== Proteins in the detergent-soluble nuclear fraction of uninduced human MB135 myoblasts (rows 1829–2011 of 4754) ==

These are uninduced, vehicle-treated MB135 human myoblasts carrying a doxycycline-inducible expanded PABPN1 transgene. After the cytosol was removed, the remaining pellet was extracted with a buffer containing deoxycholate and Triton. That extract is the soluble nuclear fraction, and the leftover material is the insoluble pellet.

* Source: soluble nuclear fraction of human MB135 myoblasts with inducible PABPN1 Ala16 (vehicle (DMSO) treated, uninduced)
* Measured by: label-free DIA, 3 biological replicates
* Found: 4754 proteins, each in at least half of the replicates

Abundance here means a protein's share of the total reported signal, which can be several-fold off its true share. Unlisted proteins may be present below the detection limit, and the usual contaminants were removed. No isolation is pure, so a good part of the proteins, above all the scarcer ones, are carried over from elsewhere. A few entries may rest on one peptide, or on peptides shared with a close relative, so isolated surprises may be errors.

* KIF22, Kinesin-like protein KIF22 [38 ppm, annotated in: nucleus and cytoplasm]
* TXNRD1, Thioredoxin reductase 1, cytoplasmic [38 ppm, annotated in: cytoplasm and nucleus]
* ETF1, Eukaryotic peptide chain release factor subunit 1 [38 ppm, annotated in: cytoplasm]
* NNT, NAD(P) transhydrogenase, mitochondrial [38 ppm, annotated in: mitochondrion]
* TPT1, Translationally-controlled tumor protein [38 ppm, annotated in: cytoplasm]
* IST1, IST1 homolog [38 ppm, annotated in: cytoplasmic vesicle and cytoplasm]
* DHX8, ATP-dependent RNA helicase DHX8 [38 ppm, annotated in: nucleus]
* NOP16, Nucleolar protein 16 [38 ppm, annotated in: nucleus and nucleolus]
* NKRF, NF-kappa-B-repressing factor [38 ppm, annotated in: nucleus and nucleolus]
* BST1, ADP-ribosyl cyclase/cyclic ADP-ribose hydrolase 2 [38 ppm, annotated in: cell membrane]
* NDUFC2, NADH dehydrogenase [ubiquinone] 1 subunit C2 [38 ppm, annotated in: mitochondrion]
* MYO1E, Unconventional myosin-Ie [38 ppm, annotated in: cytoplasm and cytoskeleton]
* RUNX1, Runt-related transcription factor 1 [38 ppm, annotated in: nucleus]
* EIF5, Eukaryotic translation initiation factor 5 [38 ppm, annotated in: cytoplasm]
* ANLN, Anillin [38 ppm, annotated in: nucleus and cytoplasm]
* NCLN, BOS complex subunit NCLN [38 ppm, annotated in: endoplasmic reticulum]
* PELO, Protein pelota homolog [38 ppm, annotated in: cytoplasm]
* BIN1, Myc box-dependent-interacting protein 1 [38 ppm, annotated in: nucleus and cytoplasm]
* CPPED1, Serine/threonine-protein phosphatase CPPED1 [38 ppm, annotated in: cytoplasm]
* VIRMA, Protein virilizer homolog [38 ppm, annotated in: nucleus and nucleoplasm]
* FAF2, FAS-associated factor 2 [37 ppm, annotated in: cytoplasm and lipid droplet]
* SMARCA1, SWI/SNF-related matrix-associated actin-dependent regulator of chromatin subfamily A member 1 [37 ppm, annotated in: nucleus and chromosome]
* MMP14, Matrix metalloproteinase-14 [37 ppm, annotated in: cell membrane and melanosome]
* IVD, Isovaleryl-CoA dehydrogenase, mitochondrial [37 ppm, annotated in: mitochondrion]
* PARN, Poly(A)-specific ribonuclease PARN [37 ppm, annotated in: nucleus and cytoplasm]
* ASAH1, Acid ceramidase [37 ppm, annotated in: lysosome and secreted]
* ERCC3, General transcription and DNA repair factor IIH helicase/translocase subunit XPB [37 ppm, annotated in: nucleus]
* APPL2, DCC-interacting protein 13-beta [37 ppm, annotated in: early endosome membrane and nucleus]
* RBPJ, Recombining binding protein suppressor of hairless [37 ppm, annotated in: nucleus and cytoplasm]
* PARP4, Protein mono-ADP-ribosyltransferase PARP4 [37 ppm, annotated in: cytoplasm and nucleus]
* DAB2, Disabled homolog 2 [37 ppm, annotated in: cytoplasm and cytoplasmic vesicle]
* CFAP20, Cilia- and flagella-associated protein 20 [37 ppm, annotated in: nucleus and cytoplasm]
* NSDHL, Sterol-4-alpha-carboxylate 3-dehydrogenase, decarboxylating [37 ppm, annotated in: endoplasmic reticulum and lipid droplet]
* LIG3, DNA ligase 3 [37 ppm, annotated in: mitochondrion and nucleus]
* KRR1, KRR1 small subunit processome component homolog [37 ppm, annotated in: nucleus and nucleolus]
* CRKL, Crk-like protein [37 ppm]
* FMNL1, Formin-like protein 1 [37 ppm, annotated in: cytoplasm and cell membrane]
* TASOR, Protein TASOR [37 ppm, annotated in: nucleus and chromosome]
* SYNC, Syncoilin [37 ppm, annotated in: cytoplasm and perinuclear region]
* DHX33, ATP-dependent RNA helicase DHX33 [37 ppm, annotated in: nucleus and nucleolus]
* CDKN2A, Cyclin-dependent kinase inhibitor 2A [37 ppm, annotated in: cytoplasm and nucleus]
* DPP7, Dipeptidyl peptidase 2 [37 ppm, annotated in: lysosome and cytoplasmic vesicle]
* BOD1L1, Biorientation of chromosomes in cell division protein 1-like 1 [37 ppm, annotated in: chromosome]
* S100A6, Protein S100-A6 [37 ppm, annotated in: nucleus and cytoplasm]
* ANAPC4, Anaphase-promoting complex subunit 4 [37 ppm, annotated in: nucleus]
* SDHA, Succinate dehydrogenase [ubiquinone] flavoprotein subunit, mitochondrial [37 ppm, annotated in: mitochondrion]
* CEPT1, Choline/ethanolaminephosphotransferase 1 [36 ppm, annotated in: endoplasmic reticulum and nucleus]
* MOB1B/MOB1A, MOB kinase activator 1B [36 ppm, annotated in: cytoplasm and nucleus]
* CDH2, Cadherin-2 [36 ppm, annotated in: cell membrane and sarcolemma]
* ZNF512, Zinc finger protein 512 [36 ppm, annotated in: nucleus]
* SLC25A1, Tricarboxylate transport protein, mitochondrial [36 ppm, annotated in: mitochondrion]
* GRWD1, Glutamate-rich WD repeat-containing protein 1 [36 ppm, annotated in: nucleus and nucleolus]
* CDK11B, Cyclin-dependent kinase 11B [36 ppm, annotated in: cytoplasm and nucleus]
* AKAP8, A-kinase anchor protein 8 [36 ppm, annotated in: nucleus and nucleolus]
* HSPA2, Heat shock-related 70 kDa protein 2 [36 ppm, annotated in: cytoplasm and cytoskeleton]
* PRRC2A, Protein PRRC2A [36 ppm, annotated in: cytoplasm and nucleus]
* YME1L1, ATP-dependent zinc metalloprotease YME1L1 [36 ppm, annotated in: mitochondrion]
* STX12, Syntaxin-12 [36 ppm, annotated in: endosome membrane and Golgi]
* CSTF2T, Cleavage stimulation factor subunit 2 tau variant [36 ppm, annotated in: nucleus]
* COPE, Coatomer subunit epsilon [36 ppm, annotated in: cytoplasm and Golgi]
* ABT1, Activator of basal transcription 1 [36 ppm, annotated in: nucleus and nucleolus]
* VPS50, Syndetin [36 ppm, annotated in: recycling endosome and membrane]
* RCN3, Reticulocalbin-3 [36 ppm, annotated in: endoplasmic reticulum]
* ARPIN, Arpin [36 ppm, annotated in: cell projection and lamellipodium]
* YIPF3, Protein YIPF3 [36 ppm, annotated in: cell membrane and cytoplasm]
* CARD19, Caspase recruitment domain-containing protein 19 [36 ppm, annotated in: nucleus and endoplasmic reticulum]
* NUCB2, Nucleobindin-2 [36 ppm, annotated in: Golgi and membrane]
* DNAJB11, DnaJ homolog subfamily B member 11 [36 ppm, annotated in: endoplasmic reticulum]
* PHF2, Lysine-specific demethylase PHF2 [36 ppm, annotated in: nucleus and nucleolus]
* LEPROT, Leptin receptor gene-related protein [36 ppm, annotated in: Golgi and endosome membrane]
* ERGIC1, Endoplasmic reticulum-Golgi intermediate compartment protein 1 [36 ppm, annotated in: endoplasmic reticulum and Golgi]
* LMCD1, LIM and cysteine-rich domains protein 1 [36 ppm, annotated in: cytoplasm and nucleus]
* PDCD5, Programmed cell death protein 5 [36 ppm]
* VCPIP1, Deubiquitinating protein VCPIP1 [36 ppm, annotated in: nucleus and cytoplasm]
* PRCP, Lysosomal Pro-X carboxypeptidase [36 ppm, annotated in: lysosome]
* DNAJC17, DnaJ homolog subfamily C member 17 [36 ppm, annotated in: cytoplasm and nucleus]
* JUN, Transcription factor Jun [35 ppm, annotated in: nucleus]
* FHL3, Four and a half LIM domains protein 3 [35 ppm, annotated in: nucleus and cytoplasm]
* COPB2, Coatomer subunit beta' [35 ppm, annotated in: cytoplasm and cytosol]
* RALA/RALB, Ras-related protein Ral-A [35 ppm, annotated in: cell membrane and cleavage furrow]
* SUCLG1, Succinate--CoA ligase [ADP/GDP-forming] subunit alpha, mitochondrial [35 ppm, annotated in: mitochondrion]
* SLC25A12/SLC25A13, Electrogenic aspartate/glutamate antiporter SLC25A12, mitochondrial [35 ppm, annotated in: mitochondrion]
* POLR1D, DNA-directed RNA polymerases I and III subunit RPAC2 [35 ppm, annotated in: nucleus and nucleolus]
* CBR1, Carbonyl reductase [NADPH] 1 [35 ppm, annotated in: cytoplasm]
* COPS8, COP9 signalosome complex subunit 8 [35 ppm, annotated in: cytoplasm and nucleus]
* NFRKB, Nuclear factor related to kappa-B-binding protein [35 ppm, annotated in: nucleus]
* ALDH9A1, 4-trimethylaminobutyraldehyde dehydrogenase [35 ppm, annotated in: cytoplasm and cytosol]
* DCTN1, Dynactin subunit 1 [35 ppm, annotated in: cytoplasm and cytoskeleton]
* JPT2, Jupiter microtubule associated homolog 2 [35 ppm, annotated in: cytoplasm and nucleus]
* KIF20A, Kinesin-like protein KIF20A [35 ppm, annotated in: Golgi and cytoplasm]
* NUTF2, Nuclear transport factor 2 [35 ppm, annotated in: cytoplasm and cytosol]
* AIFM1, Apoptosis-inducing factor 1, mitochondrial [35 ppm, annotated in: mitochondrion and cytoplasm]
* DNM2/DNM1, Dynamin-2 [35 ppm, annotated in: cytoplasm and cytoskeleton]
* LSM12, Protein LSM12 [35 ppm, annotated in: cytoplasm]
* RRP15, RRP15-like protein [35 ppm]
* MAD2L1, Mitotic spindle assembly checkpoint protein MAD2A [35 ppm, annotated in: nucleus and chromosome]
* PCNP, PEST proteolytic signal-containing nuclear protein [35 ppm, annotated in: nucleus]
* RFC5, Replication factor C subunit 5 [35 ppm, annotated in: nucleus]
* BLVRA, Biliverdin reductase A [35 ppm, annotated in: cytoplasm and cytosol]
* TXNDC17, Thioredoxin domain-containing protein 17 [35 ppm, annotated in: cytoplasm]
* DCTN3, Dynactin subunit 3 [35 ppm, annotated in: cytoplasm and cytoskeleton]
* PAXBP1, PAX3- and PAX7-binding protein 1 [35 ppm, annotated in: nucleus]
* INTS14, Integrator complex subunit 14 [35 ppm, annotated in: nucleus]
* PUM1, Pumilio homolog 1 [35 ppm, annotated in: cytoplasm and p-body]
* LMAN1, Protein ERGIC-53 [35 ppm, annotated in: endoplasmic reticulum and Golgi]
* KRTCAP2, Dolichyl-diphosphooligosaccharide--protein glycosyltransferase subunit KCP2 [35 ppm, annotated in: endoplasmic reticulum]
* SRFBP1, Serum response factor-binding protein 1 [35 ppm, annotated in: cytoplasm and perinuclear region]
* MRPS16, Small ribosomal subunit protein bS16m [35 ppm, annotated in: mitochondrion]
* EIF2A, Eukaryotic translation initiation factor 2A [35 ppm]
* BCAM, Basal cell adhesion molecule [35 ppm, annotated in: cell membrane]
* UBL5, Ubiquitin-like protein 5 [35 ppm, annotated in: cytoplasm and nucleus]
* TNC, Tenascin [35 ppm, annotated in: secreted and extracellular space]
* EXOSC3, Exosome complex component RRP40 [34 ppm, annotated in: cytoplasm and nucleus]
* ETFA, Electron transfer flavoprotein subunit alpha, mitochondrial [34 ppm, annotated in: mitochondrion]
* COX17, Cytochrome c oxidase copper chaperone [34 ppm, annotated in: mitochondrion and cytoplasm]
* ATF7IP, Activating transcription factor 7-interacting protein 1 [34 ppm, annotated in: nucleus]
* DRG1, Developmentally-regulated GTP-binding protein 1 [34 ppm, annotated in: nucleus and cytoplasm]
* LAMB1, Laminin subunit beta-1 [34 ppm, annotated in: secreted and extracellular space]
* GARS1, Glycine--tRNA ligase [34 ppm, annotated in: cytoplasm and cell projection]
* KIF5C/KIF5B, Kinesin heavy chain isoform 5C [34 ppm, annotated in: cytoplasm and cytoskeleton]
* ATP5MK, ATP synthase F(0) complex subunit k, mitochondrial [34 ppm, seen in 2 of 3, annotated in: mitochondrion]
* ATP6V1C1, V-type proton ATPase subunit C 1 [34 ppm, annotated in: cytoplasmic vesicle and secretory vesicle]
* DDB2, DNA damage-binding protein 2 [34 ppm, annotated in: nucleus and chromosome]
* ATP6V1H, V-type proton ATPase subunit H [34 ppm, annotated in: cytoplasmic vesicle and clathrin-coated vesicle membrane]
* ANAPC1, Anaphase-promoting complex subunit 1 [34 ppm]
* ZNF428, Zinc finger protein 428 [34 ppm]
* ARFGAP2, ADP-ribosylation factor GTPase-activating protein 2 [34 ppm, annotated in: cytoplasm and Golgi]
* QARS1, Glutamine--tRNA ligase [34 ppm, annotated in: cytoplasm and cytosol]
* ARCN1, Coatomer subunit delta [34 ppm, annotated in: cytoplasm and Golgi]
* BPTF, Nucleosome-remodeling factor subunit BPTF [34 ppm, annotated in: cytoplasm and nucleus]
* UQCRQ, Cytochrome b-c1 complex subunit 8 [34 ppm, annotated in: mitochondrion]
* CCNY, Cyclin-Y [34 ppm, annotated in: cell membrane and nucleus]
* TRIM27, Zinc finger protein RFP [34 ppm, annotated in: nucleus and cytoplasm]
* COX6C, Cytochrome c oxidase subunit 6C [34 ppm, annotated in: mitochondrion]
* HSDL2, Hydroxysteroid dehydrogenase-like protein 2 [34 ppm, annotated in: peroxisome and mitochondrion]
* NF2, Merlin [34 ppm, annotated in: cell projection and filopodium membrane]
* FAT1, Protocadherin Fat 1 [34 ppm, annotated in: cell membrane and nucleus]
* CPNE1, Copine-1 [34 ppm, annotated in: nucleus and cytoplasm]
* MRPL47, Large ribosomal subunit protein uL29m [34 ppm, seen in 2 of 3, annotated in: mitochondrion]
* SIPA1, Signal-induced proliferation-associated protein 1 [34 ppm, annotated in: nucleus and cytoplasm]
* MAX, Protein max [34 ppm, annotated in: nucleus and cell projection]
* SORBS2, Sorbin and SH3 domain-containing protein 2 [34 ppm, annotated in: cytoplasm and perinuclear region]
* MAN2A1, Alpha-mannosidase 2 [34 ppm, annotated in: Golgi]
* MACROH2A2, Core histone macro-H2A.2 [34 ppm, annotated in: nucleus and chromosome]
* GRB2, Growth factor receptor-bound protein 2 [34 ppm, annotated in: nucleus and cytoplasm]
* CTDSPL2, CTD small phosphatase-like protein 2 [34 ppm]
* CAT, Catalase [34 ppm, annotated in: peroxisome]
* GTF2H4, General transcription factor IIH subunit 4 [34 ppm, annotated in: nucleus]
* GHITM, Growth hormone-inducible transmembrane protein [34 ppm, annotated in: mitochondrion]
* SH3GLB1, Endophilin-B1 [34 ppm, annotated in: cytoplasm and Golgi]
* HARS2, Histidine--tRNA ligase, mitochondrial [34 ppm, annotated in: mitochondrion]
* TCIRG1, V-type proton ATPase 116 kDa subunit a 3 [33 ppm, annotated in: membrane]
* ARID2, AT-rich interactive domain-containing protein 2 [33 ppm, annotated in: nucleus]
* TOX4, TOX high mobility group box family member 4 [33 ppm, annotated in: nucleus and chromosome]
* POLR1F, DNA-directed RNA polymerase I subunit RPA43 [33 ppm, annotated in: nucleus and nucleolus]
* ASS1, Argininosuccinate synthase [33 ppm, annotated in: cytoplasm and cytosol]
* EIF4G3/EIF4G1, Eukaryotic translation initiation factor 4 gamma 3 [33 ppm]
* KTN1, Kinectin [33 ppm, annotated in: endoplasmic reticulum]
* ANKFY1, Rabankyrin-5 [33 ppm, annotated in: cytoplasm and endosome membrane]
* ZEB1, Zinc finger E-box-binding homeobox 1 [33 ppm, annotated in: nucleus]
* JUND, Transcription factor JunD [33 ppm, annotated in: nucleus]
* RFC4, Replication factor C subunit 4 [33 ppm, annotated in: nucleus]
* TAF5, Transcription initiation factor TFIID subunit 5 [33 ppm, annotated in: nucleus]
* ACTR5, Actin-related protein 5 [33 ppm, annotated in: nucleus and cytoplasm]
* ZMYND11, Zinc finger MYND domain-containing protein 11 [33 ppm, annotated in: nucleus and chromosome]
* AFAP1, Actin filament-associated protein 1 [33 ppm, annotated in: cytoplasm and cytoskeleton]
* URB1, Nucleolar pre-ribosomal-associated protein 1 [33 ppm, annotated in: nucleus and nucleolus]
* CNOT1, CCR4-NOT transcription complex subunit 1 [33 ppm, annotated in: cytoplasm and p-body]
* COPS4, COP9 signalosome complex subunit 4 [33 ppm, annotated in: cytoplasm and nucleus]
* FARSA, Phenylalanine--tRNA ligase alpha subunit [33 ppm, annotated in: cytoplasm]
* PSMD9, 26S proteasome non-ATPase regulatory subunit 9 [33 ppm]
* BLVRB, Flavin reductase (NADPH) [33 ppm, annotated in: cytoplasm]
* OCC1, Overexpressed in colon carcinoma 1 protein [33 ppm]
* ZNF687, Zinc finger protein 687 [33 ppm, annotated in: cytoplasm and nucleus]
* ATP1B3, Sodium/potassium-transporting ATPase subunit beta-3 [33 ppm, annotated in: apical cell membrane and basolateral cell membrane]
* COIL, Coilin [33 ppm, annotated in: nucleus and cajal body]
* ADD3, Gamma-adducin [33 ppm, annotated in: cytoplasm and cytoskeleton]
* TMT1A, Thiol S-methyltransferase TMT1A [33 ppm, annotated in: lipid droplet and endoplasmic reticulum]
* SRI, Sorcin [33 ppm, annotated in: cytoplasm and sarcoplasmic reticulum membrane]
* LSG1, Large subunit GTPase 1 homolog [33 ppm, annotated in: cytoplasm and endoplasmic reticulum]
* PPP1R14B, Protein phosphatase 1 regulatory subunit 14B [33 ppm, annotated in: cytoplasm]
* DCAF7, DDB1- and CUL4-associated factor 7 [32 ppm, annotated in: cytoplasm and nucleus]
* ENAH, Protein enabled homolog [32 ppm, annotated in: cytoplasm and cytoskeleton]